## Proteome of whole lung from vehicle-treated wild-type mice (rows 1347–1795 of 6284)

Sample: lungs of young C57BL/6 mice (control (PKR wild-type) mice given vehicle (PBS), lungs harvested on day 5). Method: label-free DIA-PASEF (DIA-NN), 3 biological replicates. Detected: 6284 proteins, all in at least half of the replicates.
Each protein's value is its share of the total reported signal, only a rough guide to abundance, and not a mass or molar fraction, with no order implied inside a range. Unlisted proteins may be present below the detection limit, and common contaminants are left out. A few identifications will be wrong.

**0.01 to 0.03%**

| Gene | Protein |
| --- | --- |
| Aak1 | AP2-associated protein kinase 1 |
| Aars1 | Alanine--tRNA ligase, cytoplasmic |
| Aarsd1 | Alanyl-tRNA editing protein Aarsd1 |
| Abi1 | Abl interactor 1 |
| Acad9 | Complex I assembly factor ACAD9, mitochondrial |
| Acads | Short-chain specific acyl-CoA dehydrogenase, mitochondrial |
| Acat2 | Acetyl-CoA acetyltransferase, cytosolic |
| Acot1 | Acyl-coenzyme A thioesterase 1 |
| Acox1 | Peroxisomal acyl-coenzyme A oxidase 1 |
| Acp6 | Lysophosphatidic acid phosphatase type 6 |
| Acsl5 | Long-chain-fatty-acid--CoA ligase 5 |
| Acsl6 | Long-chain-fatty-acid--CoA ligase 6 |
| Actr1b | Beta-centractin |
| Acyp2 | Acylphosphatase-2 |
| Adsl | Adenylosuccinate lyase |
| Afdn | Afadin |
| Ago2 | Protein argonaute-2 |
| Aifm2 | Ferroptosis suppressor protein 1 |
| Akr1b8 | Aldose reductase-related protein 2 |
| Alcam | CD166 antigen |
| Aldh3a2 | Aldehyde dehydrogenase family 3 member A2 |
| Aldh3b1 | Aldehyde dehydrogenase family 3 member B1 |
| Aldh5a1 | Succinate-semialdehyde dehydrogenase, mitochondrial |
| Amph | Amphiphysin |
| Aoc3 | Amine oxidase [copper-containing] 3 |
| Ap1b1 | AP-1 complex subunit beta-1 |
| Api5 | Apoptosis inhibitor 5 |
| Apobr | Apolipoprotein B receptor |
| Arfgef2 | Brefeldin A-inhibited guanine nucleotide-exchange protein 2 |
| Arhgap17 | Rho GTPase-activating protein 17 |
| Arhgef2 | Rho guanine nucleotide exchange factor 2 |
| Arl8a | ADP-ribosylation factor-like protein 8A |
| Arpc1a | Actin-related protein 2/3 complex subunit 1A |
| Arpc1b | Actin-related protein 2/3 complex subunit 1B |
| Arpc5l | Actin-related protein 2/3 complex subunit 5-like protein |
| As3mt | Arsenite methyltransferase |
| Ass1 | Argininosuccinate synthase |
| Atg3 | Ubiquitin-like-conjugating enzyme ATG3 |
| Atl3 | Atlastin-3 |
| Atox1 | Copper transport protein ATOX1 |
| Atp2b1 | Plasma membrane calcium-transporting ATPase 1 |
| Atp5pf | ATP synthase peripheral stalk subunit F6, mitochondrial |
| Atp5po | ATP synthase peripheral stalk subunit OSCP, mitochondrial |
| Atp6v1f | V-type proton ATPase subunit F |
| Atp8a1 | Phospholipid-transporting ATPase IA |
| Atxn2l | Ataxin-2-like protein |
| Babam1 | BRISC and BRCA1-A complex member 1 |
| Baiap2 | BAR/IMD domain-containing adapter protein 2 |
| Bicra | BRD4-interacting chromatin-remodeling complex-associated protein |
| Bin3 | Bridging integrator 3 |
| Bola1 | BolA-like protein 1 |
| Bst2 | Bone marrow stromal antigen 2 |
| C1qbp | Complement component 1 Q subcomponent-binding protein, mitochondrial |
| Cacna2d1 | Voltage-dependent calcium channel subunit alpha-2/delta-1 |
| Cad | Multifunctional protein CAD |
| Camk2d | Calcium/calmodulin-dependent protein kinase type II subunit delta |
| Capza1 | F-actin-capping protein subunit alpha-1 |
| Carmil1 | F-actin-uncapping protein LRRC16A |
| Ccny | Cyclin-Y |
| Cct3 | T-complex protein 1 subunit gamma |
| Cd38 | ADP-ribosyl cyclase/cyclic ADP-ribose hydrolase 1 |
| Cd99 | CD99 antigen |
| Cdc42bpg | Serine/threonine-protein kinase MRCK gamma |
| Cdk11b | Cyclin-dependent kinase 11B |
| Ces2g | Carboxylic ester hydrolase |
| Cfd | Complement factor D |
| Cgnl1 | Cingulin-like protein 1 |
| Chchd3 | MICOS complex subunit Mic19 |
| Chi3l1 | Chitinase-3-like protein 1 |
| Chmp1b1 | Charged multivesicular body protein 1B1 |
| Chmp3 | Charged multivesicular body protein 3 |
| Chp1 | Calcineurin B homologous protein 1 |
| Cirbp | Cold-inducible RNA-binding protein |
| Ckmt2 | Creatine kinase S-type, mitochondrial |
| Cldn18 | Claudin-18 |
| Cnn1 | Calponin-1 |
| Cnot1 | CCR4-NOT transcription complex subunit 1 |
| Col6a1 | Collagen alpha-1(VI) chain |
| Commd2 | COMM domain-containing protein 2 |
| Cope | Coatomer subunit epsilon |
| Cops6 | COP9 signalosome complex subunit 6 |
| Creb1 | Cyclic AMP-responsive element-binding protein 1 |
| Crlf3 | Cytokine receptor-like factor 3 |
| Cryab | Alpha-crystallin B chain |
| Csde1 | Cold shock domain-containing protein E1 |
| Cse1l | Exportin-2 |
| Cspg4 | Chondroitin sulfate proteoglycan 4 |
| Ctsd | Cathepsin D |
| Cul3 | Cullin-3 |
| Cxcl15 | C-X-C motif chemokine 15 |
| Cyp2s1 | Cytochrome P450 2S1 |
| Dcun1d1 | DCN1-like protein 1 |
| Ddb1 | DNA damage-binding protein 1 |
| Ddrgk1 | DDRGK domain-containing protein 1 |
| Ddx19a | ATP-dependent RNA helicase DDX19A |
| Ddx21 | Nucleolar RNA helicase 2 |
| Ddx46 | Probable ATP-dependent RNA helicase DDX46 |
| Dek | Protein DEK |
| Denr | Density-regulated protein |
| Dhdh | Trans-1,2-dihydrobenzene-1,2-diol dehydrogenase |
| Dhrs1 | Dehydrogenase/reductase SDR family member 1 |
| Diaph1 | Protein diaphanous homolog 1 |
| Dis3 | Exosome complex exonuclease RRP44 |
| Dnajb1 | DnaJ homolog subfamily B member 1 |
| Dnajb4 | DnaJ homolog subfamily B member 4 |
| Dnm3 | Dynamin-3 |
| Dpp3 | Dipeptidyl peptidase 3 |
| Dus3l | tRNA-dihydrouridine(47) synthase [NAD(P)(+)]-like |
| Edf1 | Endothelial differentiation-related factor 1 |
| Ehd3 | EH domain-containing protein 3 |
| Eif1ax | Eukaryotic translation initiation factor 1A, X-chromosomal |
| Eif3g | Eukaryotic translation initiation factor 3 subunit G |
| Eif3l | Eukaryotic translation initiation factor 3 subunit L |
| Eif4b | Eukaryotic translation initiation factor 4B |
| Eif4g2 | Eukaryotic translation initiation factor 4 gamma 2 |
| Eloc | Elongin-C |
| Emc8 | ER membrane protein complex subunit 8 |
| Emd | Emerin |
| Eny2 | Transcription and mRNA export factor ENY2 |
| Epdr1 | Mammalian ependymin-related protein 1 |
| Erap1 | Endoplasmic reticulum aminopeptidase 1 |
| F13a1 | Coagulation factor XIII A chain |
| Fadd | FAS-associated death domain protein |
| Fam171a1 | Family with sequence similarity 171, member A1 |
| Fdx1 | Adrenodoxin, mitochondrial |
| Fermt3 | Fermitin family homolog 3 |
| Fis1 | Mitochondrial fission 1 protein |
| Fkbp15 | FK506-binding protein 15 |
| Fkbp2 | Peptidyl-prolyl cis-trans isomerase FKBP2 |
| Fkbp9 | Peptidyl-prolyl cis-trans isomerase FKBP9 |
| Flot2 | Flotillin-2 |
| Fmo3 | Flavin-containing monooxygenase 3 |
| Fuom | Fucose mutarotase |
| Fxr1 | RNA-binding protein FXR1 |
| G3bp2 | Ras GTPase-activating protein-binding protein 2 |
| Gak | Cyclin-G-associated kinase |
| Gart | Trifunctional purine biosynthetic protein adenosine-3 |
| Gbp2 | Guanylate-binding protein 2 |
| Gbp3 | Guanylate-binding protein 3 |
| Gclc | Glutamate--cysteine ligase catalytic subunit |
| Gcn1 | Stalled ribosome sensor GCN1 |
| Gfpt1 | Glutamine--fructose-6-phosphate aminotransferase [isomerizing] 1 |
| Gfus | GDP-L-fucose synthase |
| Git1 | ARF GTPase-activating protein GIT1 |
| Glrx3 | Glutaredoxin-3 |
| Glyr1 | Cytokine-like nuclear factor N-PAC |
| Gmps | GMP synthase [glutamine-hydrolyzing] |
| Gna13 | Guanine nucleotide-binding protein subunit alpha-13 |
| Gpd1l | Glycerol-3-phosphate dehydrogenase 1-like protein |
| Gpd2 | Glycerol-3-phosphate dehydrogenase, mitochondrial |
| Gps1 | COP9 signalosome complex subunit 1 |
| Gpx3 | Glutathione peroxidase 3 |
| Grhpr | Glyoxylate reductase/hydroxypyruvate reductase |
| Gspt1 | Eukaryotic peptide chain release factor GTP-binding subunit ERF3A |
| Gstz1 | Maleylacetoacetate isomerase |
| Gtf2f2 | General transcription factor IIF subunit 2 |
| Gyg1 | Glycogenin-1 |
| H2-Q10 | H-2 class I histocompatibility antigen, Q10 alpha chain |
| Hebp1 | Heme-binding protein 1 |
| Hibch | 3-hydroxyisobutyryl-CoA hydrolase, mitochondrial |
| Hprt1 | Hypoxanthine-guanine phosphoribosyltransferase |
| Hs1bp3 | HCLS1-binding protein 3 |
| Hsph1 | Heat shock protein 105 kDa |
| Igbp1 | Immunoglobulin-binding protein 1 |
| Igfbp6 | Insulin-like growth factor-binding protein 6 |
| Igkv14-111 | Immunoglobulin kappa variable 14-111 |
| Ikzf3 | Zinc finger protein Aiolos |
| Impdh2 | Inosine-5'-monophosphate dehydrogenase 2 |
| Inhca | Inhibitor of carbonic anhydrase |
| Inpp1 | Inositol polyphosphate 1-phosphatase |
| Inpp5k | Inositol polyphosphate 5-phosphatase K |
| Irf2bpl | Probable E3 ubiquitin-protein ligase IRF2BPL |
| Irf3 | Interferon regulatory factor 3 |
| Itga5 | Integrin alpha-5 |
| Itga6 | Integrin alpha-6 |
| Itgb2 | Integrin beta-2 |
| Kif13b | Kinesin family member 13B |
| Kif1c | Kinesin-like protein KIF1C |
| Kif2a | Kinesin-like protein KIF2A |
| Klc4 | Kinesin light chain 4 |
| Kras | GTPase KRas |
| Lama5 | Laminin subunit alpha-5 |
| Lamp1 | Lysosome-associated membrane glycoprotein 1 |
| Lamtor3 | Ragulator complex protein LAMTOR3 |
| Lgals9 | Galectin-9 |
| Lgalsl | Galectin-related protein |
| Llgl2 | LLGL scribble cell polarity complex component 2 |
| Lmcd1 | LIM and cysteine-rich domains protein 1 |
| Lpl | Lipoprotein lipase |
| Lrpprc | Leucine-rich PPR motif-containing protein, mitochondrial |
| Lrrc59 | Leucine-rich repeat-containing protein 59 |
| Lsm6 | U6 snRNA-associated Sm-like protein LSm6 |
| Ltbp4 | Latent-transforming growth factor beta-binding protein 4 |
| Lyn | Tyrosine-protein kinase Lyn |
| M6pr | Cation-dependent mannose-6-phosphate receptor |
| Magt1 | Dolichyl-diphosphooligosaccharide--protein glycosyltransferase subunit MAGT1 |
| Man2b1 | Lysosomal alpha-mannosidase |
| Man2c1 | Alpha-mannosidase 2C1 |
| Manf | Mesencephalic astrocyte-derived neurotrophic factor |
| Map1b | Microtubule-associated protein 1B |
| Map1s | Microtubule-associated protein 1S |
| Marcks | Myristoylated alanine-rich C-kinase substrate |
| Mat2b | Methionine adenosyltransferase 2 subunit beta |
| Mfge8 | Lactadherin |
| Mical1 | [F-actin]-monooxygenase MICAL1 |
| Mif4gd | MIF4G domain-containing protein |
| Mmp9 | Matrix metalloproteinase-9 |
| Mmut | Methylmalonyl-CoA mutase, mitochondrial |
| Mrgbp | MRG/MORF4L-binding protein |
| Msi2 | RNA-binding protein Musashi homolog 2 |
| Mtarc2 | Mitochondrial amidoxime reducing component 2 |
| Mustn1 | Musculoskeletal embryonic nuclear protein 1 |
| Mybbp1a | Myb-binding protein 1A |
| Mycbp | c-Myc-binding protein |
| Myo6 | Unconventional myosin-VI |
| Naalad2 | N-acetylated-alpha-linked acidic dipeptidase 2 |
| Napa | Alpha-soluble NSF attachment protein |
| Napg | Gamma-soluble NSF attachment protein |
| Naxd | ATP-dependent (S)-NAD(P)H-hydrate dehydratase |
| Ncoa5 | Nuclear receptor coactivator 5 |
| Ndufa2 | NADH dehydrogenase [ubiquinone] 1 alpha subcomplex subunit 2 |
| Ndufb4 | NADH dehydrogenase [ubiquinone] 1 beta subcomplex subunit 4 |
| Ndufs4 | NADH dehydrogenase [ubiquinone] iron-sulfur protein 4, mitochondrial |
| Nek9 | Serine/threonine-protein kinase Nek9 |
| Nfkb1 | Nuclear factor NF-kappa-B p105 subunit |
| Nfkb2 | Nuclear factor NF-kappa-B p100 subunit |
| Nif3l1 | NIF3-like protein 1 |
| Nlrx1 | NLR family member X1 |
| Nnt | NAD(P) transhydrogenase, mitochondrial |
| Nomo1 | BOS complex subunit NOMO1 |
| Nono | Non-POU domain-containing octamer-binding protein |
| Npepl1 | Probable aminopeptidase NPEPL1 |
| Nploc4 | Nuclear protein localization protein 4 homolog |
| Nqo2 | Ribosyldihydronicotinamide dehydrogenase [quinone] |
| Nrp1 | Neuropilin-1 |
| Nudt16 | U8 snoRNA-decapping enzyme |
| Nudt16l1 | Tudor-interacting repair regulator protein |
| Nudt3 | Diphosphoinositol polyphosphate phosphohydrolase 1 |
| Numb | Protein numb homolog |
| Nup35 | Nucleoporin NUP35 |
| Nup62 | Nuclear pore glycoprotein p62 |
| P4ha1 | Prolyl 4-hydroxylase subunit alpha-1 |
| Pag1 | Phosphoprotein associated with glycosphingolipid-enriched microdomains 1 |
| Pald1 | Paladin |
| Pard6b | Partitioning defective 6 homolog beta |
| Parvb | Beta-parvin |
| Pbdc1 | Protein PBDC1 |
| Pde12 | 2',5'-phosphodiesterase 12 |
| Pde5a | cGMP-specific 3',5'-cyclic phosphodiesterase |
| Pdhb | Pyruvate dehydrogenase E1 component subunit beta, mitochondrial |
| Pdk2 | [Pyruvate dehydrogenase (acetyl-transferring)] kinase isozyme 2, mitochondrial |
| Pdlim7 | PDZ and LIM domain protein 7 |
| Pdzd11 | PDZ domain-containing protein 11 |
| Pfdn6 | Prefoldin subunit 6 |
| Pfkp | ATP-dependent 6-phosphofructokinase, platelet type |
| Pgghg | Protein-glucosylgalactosylhydroxylysine glucosidase |
| Pgm5 | Phosphoglucomutase-like protein 5 |
| Phldb1 | Pleckstrin homology-like domain family B member 1 |
| Pitpnb | Phosphatidylinositol transfer protein beta isoform |
| Plaa | Phospholipase A-2-activating protein |
| Plcb3 | 1-phosphatidylinositol 4,5-bisphosphate phosphodiesterase beta-3 |
| Pld4 | 5'-3' exonuclease PLD4 |
| Plek | Pleckstrin |
| Plekha2 | Pleckstrin homology domain-containing family A member 2 |
| Plg | Plasminogen |
| Pmpcb | Mitochondrial-processing peptidase subunit beta |
| Pnpo | Pyridoxine-5'-phosphate oxidase |
| Ppfibp1 | Liprin-beta-1 |
| Ppm1f | Protein phosphatase 1F |
| Ppp1r18 | Phostensin |
| Ppp2r2a | Serine/threonine-protein phosphatase 2A 55 kDa regulatory subunit B alpha isoform |
| Ppp6r3 | Serine/threonine-protein phosphatase 6 regulatory subunit 3 |
| Prcp | Lysosomal Pro-X carboxypeptidase |
| Prkci | Protein kinase C iota type |
| Prkg1 | cGMP-dependent protein kinase 1 |
| Prmt1 | Protein arginine N-methyltransferase 1 |
| Prpf19 | Pre-mRNA-processing factor 19 |
| Prpf4 | U4/U6 small nuclear ribonucleoprotein Prp4 |
| Prps2 | Ribose-phosphate pyrophosphokinase 2 |
| Prrc1 | Protein PRRC1 |
| Psmb5 | Proteasome subunit beta type-5 |
| Psmc5 | 26S proteasome regulatory subunit 8 |
| Psmd1 | 26S proteasome non-ATPase regulatory subunit 1 |
| Psmd4 | 26S proteasome non-ATPase regulatory subunit 4 |
| Ptgr1 | Prostaglandin reductase 1 |
| Ptpn12 | Tyrosine-protein phosphatase non-receptor type 12 |
| Ptprg | Receptor-type tyrosine-protein phosphatase gamma |
| Pts | 6-pyruvoyl tetrahydrobiopterin synthase |
| Puf60 | Poly(U)-binding-splicing factor PUF60 |
| Pycr2 | Pyrroline-5-carboxylate reductase 2 |
| Q6PIU9 | Uncharacterized protein FLJ45252 homolog |
| Qdpr | Dihydropteridine reductase |
| Rab33b | Ras-related protein Rab-33B |
| Rabggta | Geranylgeranyl transferase type-2 subunit alpha |
| Rbbp7 | Histone-binding protein RBBP7 |
| Rbm25 | RNA-binding protein 25 |
| Rela | Transcription factor p65 |
| Reps2 | RalBP1-associated Eps domain-containing protein 2 |
| Rida | 2-iminobutanoate/2-iminopropanoate deaminase |
| Rigi | Antiviral innate immune response receptor RIG-I |
| Rnf114 | E3 ubiquitin-protein ligase RNF114 |
| Rock1 | Rho-associated protein kinase 1 |
| Rpa3 | Replication protein A 14 kDa subunit |
| Rpl23 | Large ribosomal subunit protein uL14 |
| Rpl26 | Large ribosomal subunit protein uL24 |
| Rpl35a | Large ribosomal subunit protein eL33 |
| Rpl6 | Large ribosomal subunit protein eL6 |
| Rps23 | Small ribosomal subunit protein uS12 |
| Rps6 | Small ribosomal subunit protein eS6 |
| Rps8 | Small ribosomal subunit protein eS8 |
| S100a8 | Protein S100-A8 |
| Sacm1l | Phosphatidylinositol-3-phosphatase SAC1 |
| Safb | Scaffold attachment factor B1 |
| Sarg | Specifically androgen-regulated gene protein |
| Sart3 | Spliceosome associated factor 3, U4/U6 recycling protein |
| Sbds | Ribosome maturation protein SBDS |
| Scaf8 | SR-related and CTD-associated factor 8 |
| Scly | Selenocysteine lyase |
| Scn7a | Sodium channel protein type 7 subunit alpha |
| Scp2 | Sterol carrier protein 2 |
| Sec13 | Protein SEC13 homolog |
| Sec22b | Vesicle-trafficking protein SEC22b |
| Sec24c | Sec24 related gene family, member C (S. cerevisiae) |
| Serpina3n | Serine protease inhibitor A3N |
| Serpinf2 | Alpha-2-antiplasmin |
| Sf3b4 | Splicing factor 3B subunit 4 |
| Sh3bgrl2 | SH3 domain-binding glutamic acid-rich-like protein 2 |
| Sh3gl1 | Endophilin-A2 |
| Sh3glb2 | Endophilin-B2 |
| Shmt2 | Serine hydroxymethyltransferase, mitochondrial |
| Shroom2 | Protein Shroom2 |
| Shroom3 | Protein Shroom3 |
| Slc25a20 | Mitochondrial carnitine/acylcarnitine carrier protein |
| Slc27a4 | Long-chain fatty acid transport protein 4 |
| Slk | STE20-like serine/threonine-protein kinase |
| Sltm | SAFB-like transcription modulator |
| Smap2 | Stromal membrane-associated protein 2 |
| Smarcc2 | SWI/SNF complex subunit SMARCC2 |
| Smc3 | Structural maintenance of chromosomes protein 3 |
| Snu13 | NHP2-like protein 1 |
| Snx1 | Sorting nexin-1 |
| Snx5 | Sorting nexin-5 |
| Son | Protein SON |
| Spag9 | C-Jun-amino-terminal kinase-interacting protein 4 |
| Spata18 | Mitochondria-eating protein |
| Sptb | Spectrin beta chain, erythrocytic |
| Sptbn2 | Spectrin beta chain |
| Srl | Sarcalumenin |
| Srrt | Serrate RNA effector molecule homolog |
| Ssr1 | Translocon-associated protein subunit alpha |
| Stam | Signal transducing adapter molecule 1 |
| Stat5b | Signal transducer and activator of transcription 5B |
| Strn | Striatin |
| Strn4 | Striatin-4 |
| Stx8 | Syntaxin-8 |
| Sugt1 | Protein SGT1 homolog |
| Suox | Sulfite oxidase, mitochondrial |
| Supt4h1a/Supt4h1b | Transcription elongation factor SPT4-A |
| Synpo | Synaptopodin |
| Tacstd2 | Tumor-associated calcium signal transducer 2 |
| Tbc1d10a | TBC1 domain family member 10A |
| Tcerg1 | Transcription elongation regulator 1 |
| Timm13 | Mitochondrial import inner membrane translocase subunit Tim13 |
| Tinagl1 | Tubulointerstitial nephritis antigen-like |
| Tm9sf2 | Transmembrane 9 superfamily member 2 |
| Tmed9 | Transmembrane emp24 domain-containing protein 9 |
| Tmem109 | Voltage-gated monoatomic cation channel TMEM109 |
| Tmx3 | Protein disulfide-isomerase TMX3 |
| Tom1 | Target of Myb1 membrane trafficking protein |
| Tor1aip1 | Torsin-1A-interacting protein 1 |
| Tor3a | Torsin-3A |
| Tpp2 | Tripeptidyl-peptidase 2 |
| Tradd | Tumor necrosis factor receptor type 1-associated DEATH domain protein |
| Trip6 | Thyroid receptor-interacting protein 6 |
| Tsen34 | tRNA-splicing endonuclease subunit Sen34 |
| Twf2 | Twinfilin-2 |
| Txnip | Thioredoxin-interacting protein |
| Uaca | Uveal autoantigen with coiled-coil domains and ankyrin repeats |
| Uba2 | SUMO-activating enzyme subunit 2 |
| Ubap2l | Ubiquitin-associated protein 2-like |
| Ube3a | Ubiquitin-protein ligase E3A |
| Ubl4a | Ubiquitin-like protein 4A |
| Ubxn6 | UBX domain-containing protein 6 |
| Ufl1 | E3 UFM1-protein ligase 1 |
| Unc13d | Protein unc-13 homolog D |
| Upf1 | Regulator of nonsense transcripts 1 |
| Uqcrb | Cytochrome b-c1 complex subunit 7 |
| Usp7 | Ubiquitin carboxyl-terminal hydrolase 7 |
| Usp9x | Ubiquitin carboxyl-terminal hydrolase 9X |
| Vdac2 | Non-selective voltage-gated ion channel VDAC2 |
| Vdac3 | Non-selective voltage-gated ion channel VDAC3 |
| Vps25 | Vacuolar protein-sorting-associated protein 25 |
| Xpnpep1 | Xaa-Pro aminopeptidase 1 |
| Yap1 | Transcriptional coactivator YAP1 |
| Znf207 | BUB3-interacting and GLEBS motif-containing protein ZNF207 |

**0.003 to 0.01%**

| Gene name | Description |
| --- | --- |
| Ankrd13a | Ankyrin repeat domain-containing protein 13A |
| Anks1a | Ankyrin repeat and SAM domain-containing protein 1A |
| Arl1 | ADP-ribosylation factor-like protein 1 |
| Ca14 | Carbonic anhydrase 14 |
| Cdkn1b | Cyclin-dependent kinase inhibitor 1B |
| Cpsf6 | Cleavage and polyadenylation specificity factor subunit 6 |
| Ddx23 | RNA helicase |
| Dhrs4 | Dehydrogenase/reductase SDR family member 4 |
| Echdc2 | Enoyl-CoA hydratase domain-containing protein 2, mitochondrial |
| Eif4g3 | Eukaryotic translation initiation factor 4 gamma 3 |
| Eogt | EGF domain-specific O-linked N-acetylglucosamine transferase |
| Esyt2 | Extended synaptotagmin-2 |
| Faf1 | FAS-associated factor 1 |
| Gc | Vitamin D-binding protein |
| Gnas | Guanine nucleotide-binding protein G(s) subunit alpha isoforms XLas |
| Gusb | Beta-glucuronidase |
| Hemk2 | Methyltransferase HEMK2 |
| Hexim1 | Protein HEXIM1 |
| Icam2 | Intercellular adhesion molecule 2 |
| Il16 | Pro-interleukin-16 |
| Ipo5 | Importin-5 |
| Lrrc1 | Leucine-rich repeat-containing protein 1 |
| Lxn | Latexin |
| Map4k4 | Mitogen-activated protein kinase kinase kinase kinase 4 |
| Mettl26 | Methyltransferase-like 26 |
| Npc2 | NPC intracellular cholesterol transporter 2 |
| Nt5c3b | 7-methylguanosine phosphate-specific 5'-nucleotidase |
| Nt5dc2 | 5'-nucleotidase domain containing 2 |
| Pacs1 | Phosphofurin acidic cluster sorting protein 1 |
| Pcna | Proliferating cell nuclear antigen |
| Pfkm | ATP-dependent 6-phosphofructokinase, muscle type |
| Phactr4 | Phosphatase and actin regulator 4 |
| Pip4k2b | Phosphatidylinositol 5-phosphate 4-kinase type-2 beta |
| Pir | Pirin |
| Plscr1 | Phospholipid scramblase 1 |
| Prpf3 | U4/U6 small nuclear ribonucleoprotein Prp3 |
| Q8C3W1 | Uncharacterized protein C1orf198 homolog |
| Rab6a | Ras-related protein Rab-6A |
| Rai14 | Ankycorbin |
| Rhob | Rho-related GTP-binding protein RhoB |
| Rraga | Ras-related GTP-binding protein A |
| Scarb2 | Lysosome membrane protein 2 |
| Sfxn1 | Sideroflexin-1 |
| Snap23 | Synaptosomal-associated protein 23 |
| Stom | Stomatin |
| Treml1 | Trem-like transcript 1 protein |
| Trip12 | E3 ubiquitin-protein ligase TRIP12 |
| Ube2q1 | Ubiquitin-conjugating enzyme E2 Q1 |
| Ubqln4 | Ubiquilin-4 |
| Ugdh | UDP-glucose 6-dehydrogenase |
| Vta1 | Vacuolar protein sorting-associated protein VTA1 homolog |
| Wdsub1 | WD repeat, SAM and U-box domain-containing protein 1 |
| Xpo1 | Exportin-1 |
| Xrn2 | 5'-3' exoribonuclease 2 |